# Bacillus velezensis ES1-02 proteome when co-cultured with the soybean pathogen Diaporthe longicolla

Diaporthe longicolla is a fungal pathogen of soybean. The biocontrol bacterium Bacillus velezensis ES1-02 was grown on potato dextrose agar plates facing the fungus until a clear zone of inhibition formed between them, which took five days. Bacterial cells at the colony edge next to this zone were compared with cells from the edge of colonies grown alone for the same time. In this pairing, the strain makes more surfactin, a lipopeptide with surfactant and antimicrobial activity.

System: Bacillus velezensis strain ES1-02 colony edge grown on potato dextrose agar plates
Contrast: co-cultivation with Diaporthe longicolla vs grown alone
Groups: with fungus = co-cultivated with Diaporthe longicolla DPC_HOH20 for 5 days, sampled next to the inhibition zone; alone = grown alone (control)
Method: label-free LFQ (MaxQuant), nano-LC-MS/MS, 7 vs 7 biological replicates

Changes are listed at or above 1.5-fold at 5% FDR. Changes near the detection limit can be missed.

Of 980 proteins tested, 89 were higher and 86 lower in “with fungus” than in “alone”.

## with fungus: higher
RBAM_022000, SDR family NAD(P)-dependent oxidoreductase — 21-fold, 7/7 agree
RBAM_38260, Uncharacterized protein — 10-fold, 7/7 agree
yrrT, Uncharacterized methyltransferase RBAM_024380 — 8.2-fold, 7/7 agree
RBAM_003510, Nitrite reductase large subunit — 7.8-fold, 7/7 agree
RBAM_021980, SDR family NAD(P)-dependent oxidoreductase — 6.6-fold, 7/7 agree
RBAM_014360, SDR family NAD(P)-dependent oxidoreductase — 5.8-fold, 7/7 agree
RBAM_022050, AMP-binding protein — 5.3-fold, 7/7 agree
RBAM_022030, SDR family NAD(P)-dependent oxidoreductase — 5.3-fold, 7/7 agree
alsS, Acetolactate synthase AlsS — 4.5-fold, 7/7 agree
RBAM_030390, Cupin domain-containing protein — 4.2-fold, 7/7 agree
RBAM_022010, SDR family NAD(P)-dependent oxidoreductase — 4.1-fold, 7/7 agree
RBAM_022070, D-fructose-6-phosphate amidotransferase — 3.9-fold, 7/7 agree
RBAM_021990, SDR family NAD(P)-dependent oxidoreductase — 3.9-fold, 6/7 agree
budA, Alpha-acetolactate decarboxylase — 3.6-fold, 7/7 agree
RBAM_014340, SDR family NAD(P)-dependent oxidoreductase — 3.5-fold, 7/7 agree
RBAM_002540, DUF4879 domain-containing protein — 3.5-fold, 6/7 agree
RBAM_014380, SDR family NAD(P)-dependent oxidoreductase — 3.5-fold, 7/7 agree
map, Methionine aminopeptidase — 3.4-fold, 7/7 agree
RBAM_036340, Universal stress protein — 3.4-fold, 7/7 agree
ypdA, YpdA family putative bacillithiol disulfide reductase — 3.1-fold, 6/6 agree
yhaM, 3'-5' exoribonuclease YhaM — 3.1-fold, 7/7 agree
cysC, Adenylyl-sulfate kinase — 3-fold, 7/7 agree
RBAM_014350, SDR family NAD(P)-dependent oxidoreductase — 3-fold, 7/7 agree
RBAM_021970, 3-hydroxyacyl-[acyl-carrier-protein] dehydratase — 3-fold, 7/7 agree
spoIIAA, Anti-sigma F factor antagonist — 3-fold, 7/7 agree
RBAM_010990, Damage-inducible protein DinB — 2.9-fold, 7/7 agree
cysH, Adenosine 5'-phosphosulfate reductase — 2.9-fold, 5/5 agree
RBAM_015450, Sirohydrochlorin chelatase — 2.9-fold, 6/7 agree
RBAM_036800, Aldo/keto reductase — 2.8-fold, 7/7 agree
RBAM_016950, Hydroxymethylglutaryl-CoA synthase family protein — 2.8-fold, 7/7 agree
RBAM_018960, LysM peptidoglycan-binding domain-containing protein — 2.8-fold, 6/7 agree
RBAM_017640, Uncharacterized protein — 2.7-fold, 7/7 agree
RBAM_018380, AMP-binding protein — 2.7-fold, 5/5 agree
trxA, Thioredoxin — 2.7-fold, 6/7 agree
RBAM_024350, Bifunctional cystathionine gamma-lyase/homocysteine desulfhydrase — 2.7-fold, 7/7 agree
RBAM_004270, HAD family phosphatase — 2.6-fold, 7/7 agree
RBAM_022020, KR domain-containing protein — 2.6-fold, 6/6 agree
RBAM_022040, SDR family oxidoreductase — 2.6-fold, 7/7 agree
RBAM_006660, RlpA-like protein double-psi beta-barrel domain-containing protein — 2.6-fold, 6/6 agree
disA, DNA integrity scanning protein DisA — 2.6-fold, 7/7 agree
RBAM_036900, Pyrrolo-quinoline quinone repeat domain-containing protein — 2.6-fold, 6/7 agree
RBAM_014140, PTS fructose transporter subunit IIA — 2.6-fold, 7/7 agree
sat, Sulfate adenylyltransferase — 2.5-fold, 7/7 agree
RBAM_010140, ABC transporter permease — 2.5-fold, 5/6 agree
RBAM_014970, 2-dehydropantoate 2-reductase — 2.5-fold, 5/5 agree
RBAM_009780, HlyC/CorC family transporter — 2.4-fold, 7/7 agree
upp, Uracil phosphoribosyltransferase — 2.4-fold, 6/7 agree
RBAM_017020, Methyltransferase — 2.4-fold, 7/7 agree
hemL2, Glutamate-1-semialdehyde 2,1-aminomutase 2 — 2.4-fold, 7/7 agree
hemB, Delta-aminolevulinic acid dehydratase — 2.4-fold, 7/7 agree
RBAM_006650, 2,3-butanediol dehydrogenase — 2.4-fold, 7/7 agree
RBAM_011610, GTP pyrophosphokinase family protein — 2.4-fold, 4/4 agree
RBAM_028650, ABC transporter ATP-binding protein — 2.3-fold, 6/7 agree
gudB, Glutamate dehydrogenase — 2.3-fold, 7/7 agree
namA, NADPH dehydrogenase — 2.3-fold, 7/7 agree
spoIVA, Stage IV sporulation protein A — 2.3-fold, 7/7 agree
gcvT, Aminomethyltransferase — 2.3-fold, 7/7 agree
hemY, Coproporphyrinogen III oxidase — 2.3-fold, 7/7 agree
RBAM_025110, SPOR domain-containing protein — 2.2-fold, 7/7 agree
RBAM_021950, Hydroxymethylglutaryl-CoA synthase family protein — 2.2-fold, 7/7 agree
RBAM_009770, 1-acyl-sn-glycerol-3-phosphate acyltransferase — 2.2-fold, 5/6 agree
srfAB, Surfactin non-ribosomal peptide synthetase SrfAB — 2.2-fold, 7/7 agree
srfAA, Surfactin non-ribosomal peptide synthetase SrfAA — 2.1-fold, 7/7 agree
RBAM_010460, SDR family oxidoreductase — 2.1-fold, 7/7 agree
RBAM_010130, ABC transporter ATP-binding protein — 2.1-fold, 7/7 agree
RBAM_028830, Nicotinate phosphoribosyltransferase — 2.1-fold, 5/5 agree
RBAM_032020, Peptidase C40 — 2.1-fold, 6/7 agree
RBAM_010640, Lipoprotein — 2.1-fold, 7/7 agree
pfkA, ATP-dependent 6-phosphofructokinase — 2.1-fold, 7/7 agree
secY, Protein translocase subunit SecY — 2-fold, 7/7 agree
baeE, Polyketide biosynthesis protein BaeE — 2-fold, 7/7 agree
fabH, 3-oxoacyl-[acyl-carrier-protein] synthase 3 — 2-fold, 6/7 agree
RBAM_017010, Non-ribosomal peptide synthetase — 2-fold, 7/7 agree
RBAM_014490, Aminotransferase class I/II-fold pyridoxal phosphate-dependent enzyme — 2-fold, 6/7 agree
RBAM_016980, Non-ribosomal peptide synthetase — 1.9-fold, 7/7 agree
RBAM_013460, AAA family ATPase — 1.9-fold, 7/7 agree
RBAM_014530, Inositol monophosphatase family protein — 1.9-fold, 7/7 agree
RBAM_017000, SDR family NAD(P)-dependent oxidoreductase — 1.9-fold, 7/7 agree
menB, 1,4-dihydroxy-2-naphthoyl-CoA synthase — 1.8-fold, 7/7 agree
RBAM_028990, DUF2278 family protein — 1.8-fold, 6/7 agree
RBAM_028130, DinB family protein — 1.7-fold, 7/7 agree
citZ, Citrate synthase — 1.7-fold, 7/7 agree
pgk, Phosphoglycerate kinase — 1.7-fold, 7/7 agree
ndk, Nucleoside diphosphate kinase — 1.7-fold, 7/7 agree
RBAM_001110, ATP-dependent Clp protease ATP-binding subunit — 1.6-fold, 7/7 agree
metG, Methionine--tRNA ligase — 1.6-fold, 7/7 agree
zwf, Glucose-6-phosphate 1-dehydrogenase — 1.6-fold, 7/7 agree
infB, Translation initiation factor IF-2 — 1.6-fold, 7/7 agree
asnS, Asparagine--tRNA ligase — 1.5-fold, 7/7 agree

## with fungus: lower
RBAM_009670, Alkaline phosphatase — 110-fold, 7/7 agree
RBAM_002600, Glycerophosphodiester phosphodiesterase — 20-fold, 7/7 agree
flgG, Flagellar basal body rod protein FlgG — 7.7-fold, 6/6 agree
RBAM_032510, Flagellin — 6.3-fold, 7/7 agree
RBAM_033900, VWA domain-containing protein — 5.6-fold, 7/7 agree
RBAM_023290, Phosphate-binding protein — 5.4-fold, 6/7 agree
RBAM_008690, Glycosyltransferase family 2 protein — 4.9-fold, 3/3 agree
RBAM_008190, YfjT — 4.8-fold, 6/6 agree
RBAM_035640, VOC family protein — 4.7-fold, 6/6 agree
rpoY, DNA-directed RNA polymerase subunit epsilon — 4.7-fold, 7/7 agree
gltD, Glutamate synthase small subunit — 4.5-fold, 7/7 agree
RBAM_036320, Pectate lyase — 4-fold, 7/7 agree
RBAM_032660, YigZ family protein — 3.9-fold, 3/3 agree
RBAM_025170, Peptidoglycan-binding protein — 3.3-fold, 7/7 agree
RBAM_008570, YfhE family protein — 3.2-fold, 6/7 agree
rsgA, Small ribosomal subunit biogenesis GTPase RsgA — 3-fold, 6/6 agree
RBAM_026340, UPF0173 metal-dependent hydrolase RBAM_026340 — 2.9-fold, 7/7 agree
RBAM_023250, Phosphate import ATP-binding protein PstB — 2.9-fold, 5/5 agree
RBAM_017620, Prohibitin family protein — 2.8-fold, 5/6 agree
RBAM_029270, Iron-sulfur cluster assembly accessory protein — 2.8-fold, 7/7 agree
RBAM_013570, DUF2187 domain-containing protein — 2.8-fold, 5/6 agree
RBAM_023120, MBL fold metallo-hydrolase — 2.7-fold, 5/5 agree
pknB, Non-specific serine/threonine protein kinase — 2.7-fold, 6/6 agree
rpmE, Large ribosomal subunit protein bL31 — 2.6-fold, 7/7 agree
hisD, Histidinol dehydrogenase — 2.6-fold, 5/5 agree
sbcD, Nuclease SbcCD subunit D — 2.6-fold, 5/5 agree
RBAM_037850, Uncharacterized protein — 2.5-fold, 3/3 agree
RBAM_007110, Efflux RND transporter permease subunit — 2.5-fold, 7/7 agree
RBAM_031960, HPr family phosphocarrier protein — 2.4-fold, 7/7 agree
RBAM_013850, 2,4-dienoyl-CoA reductase — 2.4-fold, 5/5 agree
cspC, Cold shock protein CspC — 2.4-fold, 7/7 agree
rpoZ, DNA-directed RNA polymerase subunit omega — 2.4-fold, 7/7 agree
sppA, Signal peptide peptidase SppA — 2.4-fold, 7/7 agree
RBAM_006690, Cold-shock protein — 2.4-fold, 6/7 agree
rpsI, Small ribosomal subunit protein uS9 — 2.4-fold, 7/7 agree
parE, DNA topoisomerase 4 subunit B — 2.3-fold, 4/4 agree
rpmE2, Large ribosomal subunit protein bL31B — 2.3-fold, 6/7 agree
RBAM_003480, Ferredoxin--NADP reductase 1 — 2.3-fold, 5/5 agree
RBAM_031650, Polysaccharide biosynthesis protein — 2.3-fold, 5/5 agree
RBAM_003010, Triacylglycerol lipase — 2.3-fold, 3/3 agree
mtnD, Acireductone dioxygenase — 2.3-fold, 7/7 agree
RBAM_018530, Helix-turn-helix domain-containing protein — 2.3-fold, 7/7 agree
RBAM_006610, Uncharacterized protein — 2.3-fold, 7/7 agree
RBAM_022360, Glu/Leu/Phe/Val dehydrogenase — 2.2-fold, 6/6 agree
RBAM_031780, DUF1433 domain-containing protein — 2.2-fold, 5/5 agree
RBAM_007830, Nitric oxide synthase oxygenase — 2.2-fold, 6/6 agree
RBAM_006830, NETI motif-containing protein — 2.2-fold, 7/7 agree
RBAM_034920, Cupin domain-containing protein — 2.2-fold, 7/7 agree
RBAM_022690, SpoIIIAH-like family protein — 2.2-fold, 7/7 agree
RBAM_017680, UPF0291 protein RBAM_017680 — 2.1-fold, 7/7 agree
spoVG, Putative septation protein SpoVG — 2.1-fold, 7/7 agree
uvrB, UvrABC system protein B — 2.1-fold, 6/7 agree
rplF, Large ribosomal subunit protein uL6 — 2.1-fold, 7/7 agree
RBAM_000830, Peptidylprolyl isomerase — 2.1-fold, 7/7 agree
RBAM_032970, LytR family transcriptional regulator — 2.1-fold, 7/7 agree
RBAM_010410, M42 family metallopeptidase — 2.1-fold, 6/7 agree
RBAM_031630, Glycosyltransferase — 2-fold, 6/6 agree
RBAM_009260, UPF0229 protein RBAM_009260 — 2-fold, 7/7 agree
rpsS, Small ribosomal subunit protein uS19 — 2-fold, 7/7 agree
tgt, Queuine tRNA-ribosyltransferase — 2-fold, 6/7 agree
rpmD, Large ribosomal subunit protein uL30 — 2-fold, 7/7 agree
RBAM_021460, Peptidyl-prolyl cis-trans isomerase — 1.9-fold, 6/7 agree
rpsU, Small ribosomal subunit protein bS21 — 1.9-fold, 7/7 agree
ispG, 4-hydroxy-3-methylbut-2-en-1-yl diphosphate synthase (flavodoxin) — 1.9-fold, 7/7 agree
RBAM_033430, DUF5082 domain-containing protein — 1.9-fold, 6/7 agree
RBAM_022280, Transporter substrate-binding domain-containing protein — 1.9-fold, 7/7 agree
RBAM_011100, Proteinase inhibitor — 1.9-fold, 7/7 agree
RBAM_008030, 2,3-cyclic-nucleotide 2-phosphodiesterase/3-nucleotidase — 1.8-fold, 7/7 agree
fni, Isopentenyl-diphosphate delta-isomerase — 1.8-fold, 6/6 agree
rpmA, Large ribosomal subunit protein bL27 — 1.8-fold, 6/7 agree
dltB, Teichoic acid D-alanyltransferase — 1.8-fold, 6/6 agree
RBAM_031950, Arylamine N-acetyltransferase — 1.8-fold, 7/7 agree
rplJ, Large ribosomal subunit protein uL10 — 1.8-fold, 7/7 agree
RBAM_023410, Transcriptional repressor — 1.8-fold, 6/6 agree
alaS, Alanine--tRNA ligase — 1.8-fold, 7/7 agree
rplE, Large ribosomal subunit protein uL5 — 1.7-fold, 6/7 agree
rpsL, Small ribosomal subunit protein uS12 — 1.7-fold, 7/7 agree
ileS, Isoleucine--tRNA ligase — 1.7-fold, 7/7 agree
RBAM_009570, Phospho-sugar mutase — 1.7-fold, 7/7 agree
A7Z9N2, Endo-1,4-beta-xylanase — 1.6-fold, 6/7 agree
miaB, tRNA-2-methylthio-N(6)-dimethylallyladenosine synthase — 1.6-fold, 7/7 agree
tpiA, Triosephosphate isomerase — 1.6-fold, 7/7 agree
rplK, Large ribosomal subunit protein uL11 — 1.6-fold, 7/7 agree
RBAM_030310, ABC transporter substrate-binding protein — 1.5-fold, 6/6 agree

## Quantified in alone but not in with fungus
RBAM_002930, Alkaline phosphatase — 7/7 replicates
RBAM_037190, YycO — 7/7 replicates

Many of the proteins that rise together are encoded by neighbouring genes (RBAM_021970 to RBAM_022070): short-chain reductases, an AMP-binding protein and an acyl-carrier-protein dehydratase, a layout typical of a secondary-metabolite or fatty-acid-modifying gene cluster. The acetoin enzymes AlsS and BudA also rise. Phosphate-scavenging proteins fall sharply, including alkaline phosphatases, the phosphate-binding protein, PstB and a glycerophosphodiester phosphodiesterase, and so do flagellar proteins. Only Bacillus proteins were searched, so fungal proteins in the scraped material would go unreported, and cells next to the inhibition zone may also face different local nutrient levels.